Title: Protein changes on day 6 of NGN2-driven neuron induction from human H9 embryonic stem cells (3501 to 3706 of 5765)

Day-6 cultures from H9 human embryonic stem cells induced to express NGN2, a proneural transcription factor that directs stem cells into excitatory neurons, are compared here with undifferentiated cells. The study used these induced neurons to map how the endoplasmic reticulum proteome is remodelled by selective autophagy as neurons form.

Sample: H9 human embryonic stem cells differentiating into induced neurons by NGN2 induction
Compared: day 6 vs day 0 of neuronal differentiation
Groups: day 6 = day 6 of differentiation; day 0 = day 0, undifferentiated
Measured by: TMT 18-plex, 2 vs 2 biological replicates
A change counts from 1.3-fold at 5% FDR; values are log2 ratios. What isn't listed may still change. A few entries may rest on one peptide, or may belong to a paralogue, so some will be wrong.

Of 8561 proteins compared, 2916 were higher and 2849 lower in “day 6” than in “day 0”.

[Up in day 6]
ZDBF2 – DBF4-type zinc finger-containing protein 2  +0.8, 2/2 agree
CCDC73 – Coiled-coil domain-containing protein 73  +0.8, 2/2 agree
MAP4K5 – Mitogen-activated protein kinase kinase kinase kinase 5  +0.8, 2/2 agree
ZBED4 – Zinc finger BED domain-containing protein 4  +0.8, 2/2 agree
RBM18 – Probable RNA-binding protein 18  +0.8, 2/2 agree
LAMTOR2 – Ragulator complex protein LAMTOR2  +0.8, 2/2 agree
WDR72 – WD repeat-containing protein 72  +0.8, 2/2 agree
USP5 – Ubiquitin carboxyl-terminal hydrolase 5  +0.8, 2/2 agree
TMEM231 – Transmembrane protein 231  +0.8, 2/2 agree
ANKS1B – Ankyrin repeat and sterile alpha motif domain-containing protein 1B  +0.8, 2/2 agree
GSK3B – Glycogen synthase kinase-3 beta  +0.8, 2/2 agree
HPS1 – BLOC-3 complex member HPS1  +0.8, 2/2 agree
MRE11 – Double-strand break repair protein MRE11  +0.8, 2/2 agree
SNF8 – Vacuolar-sorting protein SNF8  +0.8, 2/2 agree
FLNC – Filamin-C  +0.8, 2/2 agree
ASS1 – Argininosuccinate synthase  +0.8, 2/2 agree
WDR11 – WD repeat-containing protein 11  +0.8, 2/2 agree
HIBADH – 3-hydroxyisobutyrate dehydrogenase, mitochondrial  +0.8, 2/2 agree
SLIT2 – Slit homolog 2 protein  +0.8, 2/2 agree
ZRSR2 – U2 small nuclear ribonucleoprotein auxiliary factor 35 kDa subunit-related protein 2  +0.8, 2/2 agree
MAPK7 – Mitogen-activated protein kinase 7  +0.8, 2/2 agree
DCTN2 – Dynactin subunit 2  +0.8, 2/2 agree
GCFC2 – Intron Large complex component GCFC2  +0.8, 2/2 agree
PPP1R8 – Nuclear inhibitor of protein phosphatase 1  +0.8, 2/2 agree
SIGMAR1 – Sigma non-opioid intracellular receptor 1  +0.8, 2/2 agree
PHETA1 – Sesquipedalian-1  +0.8, 2/2 agree
VPS26C – Vacuolar protein sorting-associated protein 26C  +0.8, 2/2 agree
MBD1 – Methyl-CpG-binding domain protein 1  +0.8, 2/2 agree
TGIF2 – Homeobox protein TGIF2  +0.8, 2/2 agree
WWOX – WW domain-containing oxidoreductase  +0.8, 2/2 agree
AASDHPPT – L-aminoadipate-semialdehyde dehydrogenase-phosphopantetheinyl transferase  +0.8, 2/2 agree
FAM13A – Protein FAM13A  +0.8, 2/2 agree
COMMD2 – COMM domain-containing protein 2  +0.8, 2/2 agree
MICALL1 – MICAL-like protein 1  +0.8, 2/2 agree
LRRC20 – Leucine-rich repeat-containing protein 20  +0.8, 2/2 agree
MAP2K4 – Dual specificity mitogen-activated protein kinase kinase 4  +0.8, 2/2 agree
REXO5 – RNA exonuclease 5  +0.8, 2/2 agree
DUS4L-BCAP29 – Isoform of O95620, DUS4L-BCAP29 readthrough  +0.8, 2/2 agree
TBPL1 – TATA box-binding protein-like 1  +0.8, 2/2 agree
ERCC6 – DNA excision repair protein ERCC-6  +0.8, 2/2 agree
HTATSF1 – 17S U2 SnRNP complex component HTATSF1  +0.8, 2/2 agree
COX19 – Cytochrome c oxidase assembly protein COX19  +0.8, 2/2 agree
RASSF2 – Ras association domain-containing protein 2  +0.8, 2/2 agree
CGGBP1 – CGG triplet repeat-binding protein 1  +0.8, 2/2 agree
CMTR1 – Cap-specific mRNA (nucleoside-2'-O-)-methyltransferase 1  +0.8, 2/2 agree
VPS50 – Syndetin  +0.8, 2/2 agree
LZIC – Protein LZIC  +0.8, 2/2 agree
FAM177A1 – Protein FAM177A1  +0.8, 2/2 agree
SERPINB8 – Serpin B8  +0.8, 2/2 agree
ARPP19 – cAMP-regulated phosphoprotein 19  +0.8, 2/2 agree
SPON2 – Spondin-2  +0.8, 2/2 agree
MAST4 – Microtubule-associated serine/threonine-protein kinase 4  +0.8, 2/2 agree
NDUFA11 – NADH dehydrogenase [ubiquinone] 1 alpha subcomplex subunit 11  +0.8, 2/2 agree
MCUR1 – Mitochondrial calcium uniporter regulator 1  +0.8, 2/2 agree
PTS – 6-pyruvoyl tetrahydrobiopterin synthase  +0.8, 2/2 agree
CDK19 – Cyclin-dependent kinase 19  +0.8, 2/2 agree
PEX11G – Peroxisomal membrane protein 11C  +0.8, 2/2 agree
SH3RF1 – E3 ubiquitin-protein ligase SH3RF1  +0.8, 2/2 agree
HS1BP3 – HCLS1-binding protein 3  +0.8, 2/2 agree
PRKAB1 – 5'-AMP-activated protein kinase subunit beta-1  +0.8, 2/2 agree
RFX3 – Transcription factor RFX3  +0.8, 2/2 agree
DENND3 – DENN domain-containing protein 3  +0.8, 2/2 agree
TUBB4A – Tubulin beta-4A chain  +0.8, 2/2 agree
GYS1 – Glycogen [starch] synthase, muscle  +0.8, 2/2 agree
HGS – Hepatocyte growth factor-regulated tyrosine kinase substrate  +0.8, 2/2 agree
VPS51 – Vacuolar protein sorting-associated protein 51 homolog  +0.8, 2/2 agree
TNIP1 – TNFAIP3-interacting protein 1  +0.8, 2/2 agree
FLRT3 – Leucine-rich repeat transmembrane protein FLRT3  +0.8, 2/2 agree
SUCLG1 – Succinate--CoA ligase [ADP/GDP-forming] subunit alpha, mitochondrial  +0.8, 2/2 agree
BCR – Breakpoint cluster region protein  +0.8, 2/2 agree
SNX13 – Sorting nexin-13  +0.8, 2/2 agree
NUDT16 – U8 snoRNA-decapping enzyme  +0.8, 2/2 agree
BTN2A2 – Butyrophilin subfamily 2 member A2  +0.8, 2/2 agree
ROR2 – Tyrosine-protein kinase transmembrane receptor ROR2  +0.8, 2/2 agree
SLC41A3 – Solute carrier family 41 member 3  +0.8, 2/2 agree
PFN2 – Profilin-2  +0.8, 2/2 agree
PCDHB16 – Protocadherin beta-16  +0.8, 2/2 agree
FBXO10 – F-box only protein 10  +0.8, 2/2 agree
NEK1 – Serine/threonine-protein kinase Nek1  +0.8, 2/2 agree
SH3BGRL2 – SH3 domain-binding glutamic acid-rich-like protein 2  +0.8, 2/2 agree
TIGAR – Fructose-2,6-bisphosphatase TIGAR  +0.8, 2/2 agree
FN3K – Fructosamine-3-kinase  +0.8, 2/2 agree
CFDP1 – Craniofacial development protein 1  +0.8, 2/2 agree
RALGPS2 – Ras-specific guanine nucleotide-releasing factor RalGPS2  +0.8, 2/2 agree
ACAD9 – Complex I assembly factor ACAD9, mitochondrial  +0.8, 2/2 agree
VPS53 – Vacuolar protein sorting-associated protein 53 homolog  +0.8, 2/2 agree
CDK6 – Cyclin-dependent kinase 6  +0.8, 2/2 agree
CDK5 – Cyclin-dependent kinase 5  +0.8, 2/2 agree
AFDN – Afadin  +0.8, 2/2 agree
RTL8A – Retrotransposon Gag-like protein 8A  +0.8, 2/2 agree
ACSS2 – Acetyl-coenzyme A synthetase, cytoplasmic  +0.8, 2/2 agree
TBC1D12 – TBC1 domain family member 12  +0.8, 2/2 agree
RBM15B – Putative RNA-binding protein 15B  +0.8, 2/2 agree
ERO1B – ERO1-like protein beta  +0.8, 2/2 agree
CELF4 – CUGBP Elav-like family member 4  +0.8, 2/2 agree
DHX40 – Probable ATP-dependent RNA helicase DHX40  +0.8, 2/2 agree
GNB1 – Guanine nucleotide-binding protein G(I)/G(S)/G(T) subunit beta-1  +0.8, 2/2 agree
NEIL2 – Endonuclease 8-like 2  +0.8, 2/2 agree
SLC12A6 – Solute carrier family 12 member 6  +0.8, 2/2 agree
WDR54 – WD repeat-containing protein 54  +0.8, 2/2 agree
ACADM – Medium-chain specific acyl-CoA dehydrogenase, mitochondrial  +0.8, 2/2 agree
PLCG1 – 1-phosphatidylinositol 4,5-bisphosphate phosphodiesterase gamma-1  +0.8, 2/2 agree
ZSWIM8 – Zinc finger SWIM domain-containing protein 8  +0.8, 2/2 agree

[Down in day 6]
ZMYM6 – Zinc finger MYM-type protein 6  -0.8, 2/2 agree
CLPTM1 – Putative lipid scramblase CLPTM1  -0.8, 2/2 agree
AP5B1 – AP-5 complex subunit beta-1  -0.8, 2/2 agree
PIR – Pirin  -0.8, 2/2 agree
MCMBP – Mini-chromosome maintenance complex-binding protein  -0.8, 2/2 agree
ZNF100 – Zinc finger protein 100  -0.8, 2/2 agree
ZNF598 – E3 ubiquitin-protein ligase ZNF598  -0.8, 2/2 agree
TNPO3 – Transportin-3  -0.8, 2/2 agree
EEF1AKMT4-ECE2 – EEF1AKMT4-ECE2 readthrough transcript protein  -0.8, 2/2 agree
ATP13A2 – Polyamine-transporting ATPase 13A2  -0.8, 2/2 agree
THADA – tRNA (32-2'-O)-methyltransferase regulator THADA  -0.8, 2/2 agree
GFER – FAD-linked sulfhydryl oxidase ALR  -0.8, 2/2 agree
AHSA1 – Activator of 90 kDa heat shock protein ATPase homolog 1  -0.8, 2/2 agree
TAS2R42 – Taste receptor type 2 member 42  -0.8, 2/2 agree
IBTK – Inhibitor of Bruton tyrosine kinase  -0.8, 2/2 agree
HMCES – Abasic site processing protein HMCES  -0.7, 2/2 agree
MFSD10 – Major facilitator superfamily domain-containing protein 10  -0.7, 2/2 agree
ALKBH3 – Alpha-ketoglutarate-dependent dioxygenase alkB homolog 3  -0.7, 2/2 agree
NPEPL1 – Probable aminopeptidase NPEPL1  -0.7, 2/2 agree
TSR2 – Pre-rRNA-processing protein TSR2 homolog  -0.7, 2/2 agree
AGO2 – Protein argonaute-2  -0.7, 2/2 agree
NUP37 – Nucleoporin Nup37  -0.7, 2/2 agree
POLR2H – DNA-directed RNA polymerases I, II, and III subunit RPABC3  -0.7, 2/2 agree
WRN – Bifunctional 3'-5' exonuclease/ATP-dependent helicase WRN  -0.7, 2/2 agree
DHX29 – ATP-dependent RNA helicase DHX29  -0.7, 2/2 agree
MAPKAPK3 – MAP kinase-activated protein kinase 3  -0.7, 2/2 agree
MMP15 – Matrix metalloproteinase-15  -0.7, 2/2 agree
RPL5 – Large ribosomal subunit protein uL18  -0.7, 2/2 agree
METTL5 – rRNA N(6)-adenosine-methyltransferase METTL5  -0.7, 2/2 agree
SBNO1 – Protein strawberry notch homolog 1  -0.7, 2/2 agree
MMACHC – Cyanocobalamin reductase / alkylcobalamin dealkylase  -0.7, 2/2 agree
MTO1 – 5-taurinomethyluridine-[tRNA] synthase subunit MTO1, mitochondrial  -0.7, 2/2 agree
RPS3 – Small ribosomal subunit protein uS3  -0.7, 2/2 agree
ATF7IP – Activating transcription factor 7-interacting protein 1  -0.7, 2/2 agree
C11orf98 – Uncharacterized protein C11orf98  -0.7, 2/2 agree
CSRP2 – Cysteine and glycine-rich protein 2  -0.7, 2/2 agree
FKBP4 – Peptidyl-prolyl cis-trans isomerase FKBP4  -0.7, 2/2 agree
ELP5 – Elongator complex protein 5  -0.7, 2/2 agree
UIMC1 – BRCA1-A complex subunit RAP80  -0.7, 2/2 agree
RNF114 – E3 ubiquitin-protein ligase RNF114  -0.7, 2/2 agree
TASOR2 – Protein TASOR 2  -0.7, 2/2 agree
ARMC9 – LisH domain-containing protein ARMC9  -0.7, 2/2 agree
C2CD4C – C2 calcium-dependent domain-containing protein 4C  -0.7, 2/2 agree
VANGL1 – Vang-like protein 1  -0.7, 2/2 agree
ABHD4 – (Lyso)-N-acylphosphatidylethanolamine lipase  -0.7, 2/2 agree
PGAM1 – Phosphoglycerate mutase 1  -0.7, 2/2 agree
NUP133 – Nuclear pore complex protein Nup133  -0.7, 2/2 agree
PASK – PAS domain-containing serine/threonine-protein kinase  -0.7, 2/2 agree
MMTAG2 – Multiple myeloma tumor-associated protein 2  -0.7, 2/2 agree
TOMM34 – Mitochondrial import receptor subunit TOM34  -0.7, 2/2 agree
DCBLD1 – Discoidin, CUB and LCCL domain-containing protein 1  -0.7, 2/2 agree
ZSWIM1 – Zinc finger SWIM domain-containing protein 1  -0.7, 2/2 agree
RNF213 – E3 ubiquitin-protein ligase RNF213  -0.7, 2/2 agree
SLITRK4 – SLIT and NTRK-like protein 4  -0.7, 2/2 agree
NOSIP – Nitric oxide synthase-interacting protein  -0.7, 2/2 agree
TUBE1 – Tubulin epsilon chain  -0.7, 2/2 agree
PCYT1B – Choline-phosphate cytidylyltransferase B  -0.7, 2/2 agree
CENPQ – Centromere protein Q  -0.7, 2/2 agree
GTSE1 – G2 and S phase-expressed protein 1  -0.7, 2/2 agree
ALG8 – Dolichyl pyrophosphate Glc1Man9GlcNAc2 alpha-1,3-glucosyltransferase  -0.7, 2/2 agree
NUP155 – Nuclear pore complex protein Nup155  -0.7, 2/2 agree
HSPA8 – Heat shock cognate 71 kDa protein  -0.7, 2/2 agree
TYW3 – tRNA wybutosine-synthesizing protein 3 homolog  -0.7, 2/2 agree
CPSF2 – Cleavage and polyadenylation specificity factor subunit 2  -0.7, 2/2 agree
AXIN2 – Axin-2  -0.7, 2/2 agree
RNPS1 – RNA-binding protein with serine-rich domain 1  -0.7, 2/2 agree
LRRC45 – Leucine-rich repeat-containing protein 45  -0.7, 2/2 agree
TRIM71 – E3 ubiquitin-protein ligase TRIM71  -0.7, 2/2 agree
MNS1 – Meiosis-specific nuclear structural protein 1  -0.7, 2/2 agree
DHX36 – ATP-dependent DNA/RNA helicase DHX36  -0.7, 2/2 agree
DNAJA2 – DnaJ homolog subfamily A member 2  -0.7, 2/2 agree
EEF1E1 – Eukaryotic translation elongation factor 1 epsilon-1  -0.7, 2/2 agree
NDOR1 – NADPH-dependent diflavin oxidoreductase 1  -0.7, 2/2 agree
MCRS1 – Microspherule protein 1  -0.7, 2/2 agree
GATAD2A – Transcriptional repressor p66-alpha  -0.7, 2/2 agree
EHD1 – EH domain-containing protein 1  -0.7, 2/2 agree
MKLN1 – Muskelin  -0.7, 2/2 agree
AHCY – Adenosylhomocysteinase  -0.7, 2/2 agree
PSMD14 – 26S proteasome non-ATPase regulatory subunit 14  -0.7, 2/2 agree
ARMCX5 – Armadillo repeat-containing X-linked protein 5  -0.7, 2/2 agree
ZNF451 – E3 SUMO-protein ligase ZNF451  -0.7, 2/2 agree
MTBP – Mdm2-binding protein  -0.7, 2/2 agree
ANKRD40 – Ankyrin repeat domain-containing protein 40  -0.7, 2/2 agree
UCK1 – Uridine-cytidine kinase 1  -0.7, 2/2 agree
TOP3B – DNA topoisomerase 3-beta-1  -0.7, 2/2 agree
VAT1 – Synaptic vesicle membrane protein VAT-1 homolog  -0.7, 2/2 agree
MDC1 – Mediator of DNA damage checkpoint protein 1  -0.7, 2/2 agree
UNG – Uracil-DNA glycosylase  -0.7, 2/2 agree
BUD13 – BUD13 homolog  -0.7, 2/2 agree
NGDN – Neuroguidin  -0.7, 2/2 agree
POLR3E – DNA-directed RNA polymerase III subunit RPC5  -0.7, 2/2 agree
GFOD1 – Glucose-fructose oxidoreductase domain-containing protein 1  -0.7, 2/2 agree
ERCC2 – General transcription and DNA repair factor IIH helicase subunit XPD  -0.7, 2/2 agree
CCHCR1 – Coiled-coil alpha-helical rod protein 1  -0.7, 2/2 agree
MRS2 – Magnesium transporter MRS2 homolog, mitochondrial  -0.7, 2/2 agree
TCERG1 – Transcription elongation regulator 1  -0.7, 2/2 agree
ALDH1B1 – Aldehyde dehydrogenase X, mitochondrial  -0.7, 2/2 agree
CASKIN2 – Caskin-2  -0.7, 2/2 agree
ZNF43 – Zinc finger protein 43  -0.7, 2/2 agree
LMO4 – LIM domain transcription factor LMO4  -0.7, 2/2 agree
CEP192 – Centrosomal protein of 192 kDa  -0.7, 2/2 agree
TM9SF4 – Transmembrane 9 superfamily member 4  -0.7, 2/2 agree
KANSL1 – KAT8 regulatory NSL complex subunit 1  -0.7, 2/2 agree